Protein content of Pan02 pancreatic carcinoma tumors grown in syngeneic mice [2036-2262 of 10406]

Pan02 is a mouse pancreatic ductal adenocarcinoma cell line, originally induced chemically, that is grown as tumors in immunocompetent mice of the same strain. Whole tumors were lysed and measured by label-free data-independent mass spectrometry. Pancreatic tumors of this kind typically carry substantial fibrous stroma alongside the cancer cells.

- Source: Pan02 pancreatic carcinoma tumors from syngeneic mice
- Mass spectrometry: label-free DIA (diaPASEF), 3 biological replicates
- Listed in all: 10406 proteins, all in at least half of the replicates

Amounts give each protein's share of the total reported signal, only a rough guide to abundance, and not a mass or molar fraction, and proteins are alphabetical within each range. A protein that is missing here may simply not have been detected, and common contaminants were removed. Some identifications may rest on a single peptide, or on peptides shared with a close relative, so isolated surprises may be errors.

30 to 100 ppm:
Aaas (Aladin); Abcf2 (ATP-binding cassette sub-family F member 2); Abhd14b (Putative protein-lysine deacylase ABHD14B); Abi1 (Abl interactor 1); Acsl4 (Long-chain-fatty-acid--CoA ligase 4); Acsl6 (Long-chain-fatty-acid--CoA ligase 6); Adk (Adenosine kinase); Adprh (ADP-ribosylhydrolase ARH1); Aga (N(4)-(beta-N-acetylglucosaminyl)-L-asparaginase); Agpat1 (1-acyl-sn-glycerol-3-phosphate acyltransferase alpha); Aimp1 (Aminoacyl tRNA synthase complex-interacting multifunctional protein 1); Akt2 (RAC-beta serine/threonine-protein kinase); Aldh7a1 (Alpha-aminoadipic semialdehyde dehydrogenase); Ambp (Protein AMBP).
Amdhd2 (N-acetylglucosamine-6-phosphate deacetylase); Ankh (Mineralization regulator ANKH); Ap3s1 (AP-3 complex subunit sigma-1); Apoh (Beta-2-glycoprotein 1); Arap1 (Arf-GAP with Rho-GAP domain, ANK repeat and PH domain-containing protein 1); Armc10 (Armadillo repeat-containing protein 10); Asl (Argininosuccinate lyase); Asns (Asparagine synthetase [glutamine-hydrolyzing]); Atp13a1 (Endoplasmic reticulum transmembrane helix translocase); Atp1b1 (Sodium/potassium-transporting ATPase subunit beta-1); Atxn2l (Ataxin-2-like protein); Bag6 (Large proline-rich protein BAG6); Bnip1 (Vesicle transport protein SEC20); Bola1 (BolA-like protein 1).
Bop1 (Ribosome biogenesis protein BOP1); Ca2 (Carbonic anhydrase 2); Casp1 (Caspase-1); Cbr3 (Carbonyl reductase [NADPH] 3); Cd151 (CD151 antigen); Cd180 (CD180 antigen); Cd63 (CD63 antigen); Cdc23 (Cell division cycle protein 23 homolog); Cdc42bpa (Serine/threonine-protein kinase MRCK alpha); Cdk5 (Cyclin-dependent kinase 5); Clpx (ATP-dependent clpX-like chaperone, mitochondrial); Clu (Clusterin); Cnot1 (CCR4-NOT transcription complex subunit 1); Comtd1 (Catechol O-methyltransferase domain-containing protein 1).
Copg2 (Coatomer subunit gamma-2); Cpsf3 (Cleavage and polyadenylation specificity factor subunit 3); Cstf2 (Cleavage stimulation factor subunit 2); Cstf3 (Cleavage stimulation factor subunit 3); Ctbp2 (C-terminal-binding protein 2); Cyb5r1 (NADH-cytochrome b5 reductase 1); Cyba (Cytochrome b-245 light chain); Dcaf8 (DDB1- and CUL4-associated factor 8); Ddah2 (Putative hydrolase DDAH2); Ddi2 (Protein DDI1 homolog 2); Dhcr7 (7-dehydrocholesterol reductase); Dhrs4 (Dehydrogenase/reductase SDR family member 4); Dis3 (Exosome complex exonuclease RRP44); Dnaja3 (DnaJ homolog subfamily A member 3, mitochondrial).
Dnajb4 (DnaJ homolog subfamily B member 4); Dnmt1 (DNA (cytosine-5)-methyltransferase 1); Dock2 (Dedicator of cytokinesis protein 2); Dtx3l (E3 ubiquitin-protein ligase DTX3L); Ech1 (Delta(3,5)-Delta(2,4)-dienoyl-CoA isomerase, mitochondrial); Ecm1 (Extracellular matrix protein 1); Ecpas (Proteasome adapter and scaffold protein ECM29); Eif2b5 (Translation initiation factor eIF2B subunit epsilon); Elane (Neutrophil elastase); Elapor1 (Endosome/lysosome-associated apoptosis and autophagy regulator 1); Elp3 (Elongator complex protein 3); Emc4 (ER membrane protein complex subunit 4); Emc6 (ER membrane protein complex subunit 6); Emc8 (ER membrane protein complex subunit 8).
Erlin1 (Erlin-1); Exosc6 (Exosome complex component MTR3); F11r (Junctional adhesion molecule A); Fetub (Fetuin-B); Fkbp7 (Peptidyl-prolyl cis-trans isomerase FKBP7); Flot2 (Flotillin-2); Fmnl2 (Formin-like protein 2); Fundc2 (FUN14 domain-containing protein 2); Galk2 (N-acetylgalactosamine kinase); Galns (N-acetylgalactosamine-6-sulfatase); Gmppa (Mannose-1-phosphate guanylyltransferase regulatory subunit alpha); Gmpr2 (GMP reductase 2); Gns (N-acetylglucosamine-6-sulfatase); Golim4 (Golgi integral membrane protein 4).
Gpaa1 (GPI-anchor transamidase component GPAA1); Gsk3b (Glycogen synthase kinase-3 beta); Gstz1 (Maleylacetoacetate isomerase); Gys1 (Glycogen [starch] synthase, muscle); Gzmc (Granzyme C); H2-DMa (Class II histocompatibility antigen, M alpha chain); Hectd1 (E3 ubiquitin-protein ligase HECTD1); Higd1a (HIG1 domain family member 1A, mitochondrial); Hmgcs1 (Hydroxymethylglutaryl-CoA synthase, cytoplasmic); Hnrnpll (Heterogeneous nuclear ribonucleoprotein L-like); Hspa14 (Heat shock 70 kDa protein 14); Hspb6 (Heat shock protein beta-6); Hspbp1 (Hsp70-binding protein 1); Ifitm2 (Interferon-induced transmembrane protein 2).
Igkv6-17 (Immunoglobulin kappa chain variable 6-17); Itsn2 (Intersectin-2); Kif21a (Kinesin-like protein KIF21A); Kif2a (Kinesin-like protein KIF2A); Kif3b (Kinesin-like protein KIF3B); Klc1 (Kinesin light chain 1); Lama4 (Laminin subunit alpha-4); Lancl1 (Glutathione S-transferase LANCL1); Larp7 (La-related protein 7); Lsm4 (U6 snRNA-associated Sm-like protein LSm4); Luc7l (Putative RNA-binding protein Luc7-like 1); Mad2l1 (Mitotic spindle assembly checkpoint protein MAD2A); Man1a1 (Mannosyl-oligosaccharide 1,2-alpha-mannosidase IA); Map1lc3b (Microtubule-associated protein 1 light chain 3 beta).
Map2k4 (Dual specificity mitogen-activated protein kinase kinase 4); Mapk14 (Mitogen-activated protein kinase 14); Mboat7 (Membrane-bound acylglycerophosphatidylinositol O-acyltransferase MBOAT7); Mccc1 (Methylcrotonoyl-CoA carboxylase subunit alpha, mitochondrial); Mcu (Calcium uniporter protein, mitochondrial); Mia3 (Transport and Golgi organization protein 1 homolog); Mon2 (Protein MON2 homolog); Mpz (Myelin protein P0); Mrpl21 (Large ribosomal subunit protein bL21m); Myo18a (Unconventional myosin-XVIIIa); Naaa (N-acylethanolamine-hydrolyzing acid amidase); Ndufs5 (NADH dehydrogenase [ubiquinone] iron-sulfur protein 5); Necap2 (Adaptin ear-binding coat-associated protein 2); Nktr (NK-tumor recognition protein).
Nmes1 (Normal mucosa of esophagus-specific gene 1 protein); Nmi (N-myc-interactor); Nmt1 (Glycylpeptide N-tetradecanoyltransferase 1); Npc1 (NPC intracellular cholesterol transporter 1); Nudcd1 (NudC domain-containing protein 1); Nup88 (Nuclear pore complex protein Nup88); Nxn (Nucleoredoxin); Osbp (Oxysterol-binding protein 1); P01634 (Ig kappa chain V-V region MOPC 21); P01680 (Ig kappa chain V-IV region S107B); P01746 (Ig heavy chain V region 93G7); Pabpn1 (Polyadenylate-binding protein 2); Parp9 (Protein mono-ADP-ribosyltransferase PARP9); Parvb (Beta-parvin).
Pdhx (Pyruvate dehydrogenase protein X component, mitochondrial); Pdxk (Pyridoxal kinase); Pelp1 (Proline-, glutamic acid- and leucine-rich protein 1); Pes1 (Pescadillo homolog); Pfas (Phosphoribosylformylglycinamidine synthase); Pfdn5 (Prefoldin subunit 5); Plcb3 (1-phosphatidylinositol 4,5-bisphosphate phosphodiesterase beta-3); Plcg2 (1-phosphatidylinositol 4,5-bisphosphate phosphodiesterase gamma-2); Plod2 (Procollagen-lysine,2-oxoglutarate 5-dioxygenase 2); Pnkp (Bifunctional polynucleotide phosphatase/kinase); Poldip2 (Polymerase delta-interacting protein 2); Polr2b (DNA-directed RNA polymerase II subunit RPB2); Polr2f (DNA-directed RNA polymerases I, II, and III subunit RPABC2); Ppil1 (Peptidyl-prolyl cis-trans isomerase-like 1).
Ppm1b (Protein phosphatase 1B); Ppp1r18 (Phostensin); Ppp2r5e (Serine/threonine-protein phosphatase 2A 56 kDa regulatory subunit epsilon isoform); Ppp4c (Serine/threonine-protein phosphatase 4 catalytic subunit); Prc1 (Protein regulator of cytokinesis 1); Preb (Guanine nucleotide-exchange factor SEC12); Prpsap2 (Phosphoribosyl pyrophosphate synthase-associated protein 2); Pspc1 (Paraspeckle component 1); Ptcd3 (Small ribosomal subunit protein mS39); Ptpn1 (Tyrosine-protein phosphatase non-receptor type 1); Ptpn9 (Tyrosine-protein phosphatase non-receptor type 9); Pttg1ip (Pituitary tumor-transforming gene 1 protein-interacting protein); Pum2 (Pumilio homolog 2); Q3UE31 (Uncharacterized protein KIAA0930 homolog).
Q91V76 (Ester hydrolase C11orf54 homolog); Qsox1 (Sulfhydryl oxidase 1); Rab5a (Ras-related protein Rab-5A); Rasa3 (Ras GTPase-activating protein 3); Rbm25 (RNA-binding protein 25); Rela (Transcription factor p65); Rigi (Antiviral innate immune response receptor RIG-I); Rrm1 (Ribonucleoside-diphosphate reductase large subunit); Rrp1 (Ribosomal RNA processing protein 1 homolog A); Scamp2 (Secretory carrier-associated membrane protein 2); Scrib (Protein scribble homolog); Sdr39u1 (Epimerase family protein SDR39U1); Selenbp1 (Methanethiol oxidase); Selenot (Thioredoxin reductase-like selenoprotein T).
Serpinb8 (Serpin B8); Sf3b4 (Splicing factor 3B subunit 4); Slc12a9 (Solute carrier family 12 member 9); Slc25a20 (Mitochondrial carnitine/acylcarnitine carrier protein); Slit2 (Slit homolog 2 protein); Smad1 (Mothers against decapentaplegic homolog 1); Smap2 (Stromal membrane-associated protein 2); Smarcb1 (SWI/SNF-related matrix-associated actin-dependent regulator of chromatin subfamily B member 1); Sp100 (Nuclear autoantigen Sp-100); Spint2 (Kunitz-type protease inhibitor 2); Ssh3 (Protein phosphatase Slingshot homolog 3); Stat6 (Signal transducer and transcription activator 6); Stk3 (Serine/threonine-protein kinase 3); Strn3 (Striatin-3).
Stxbp3 (Syntaxin-binding protein 3); Tbl2 (Transducin beta-like protein 2); Thbs3 (Thrombospondin-3); Thoc1 (THO complex subunit 1); Tiprl (TIP41-like protein); Tmem106b (Transmembrane protein 106B); Tmem165 (Putative divalent cation/proton antiporter TMEM165); Tnpo3 (Transportin-3); Tns1 (Tensin-1); Tomm40 (Mitochondrial import receptor subunit TOM40 homolog); Tram1 (Translocating chain-associated membrane protein 1); Tram2 (Translocating chain-associated membrane protein 2); Trip12 (E3 ubiquitin-protein ligase TRIP12); Tst (Thiosulfate sulfurtransferase).
Tubb4a (Tubulin beta-4A chain); Uba3 (NEDD8-activating enzyme E1 catalytic subunit); Uba6 (Ubiquitin-like modifier-activating enzyme 6); Ube2z (Ubiquitin-conjugating enzyme E2 Z); Ubl4a (Ubiquitin-like protein 4A); Ubqln2 (Ubiquilin-2); Ubr5 (E3 ubiquitin-protein ligase UBR5); Ufd1 (Ubiquitin recognition factor in ER-associated degradation protein 1); Unc93b1 (Protein unc-93 homolog B1); Uqcrq (Cytochrome b-c1 complex subunit 8); Usp4 (Ubiquitin carboxyl-terminal hydrolase 4); Vrk1 (Serine/threonine-protein kinase VRK1); Vwa8 (von Willebrand factor A domain-containing protein 8); Wdr26 (WD repeat-containing protein 26).
Wdr43 (WD repeat-containing protein 43); Wnk1 (Serine/threonine-protein kinase WNK1); Zbp1 (Z-DNA-binding protein 1).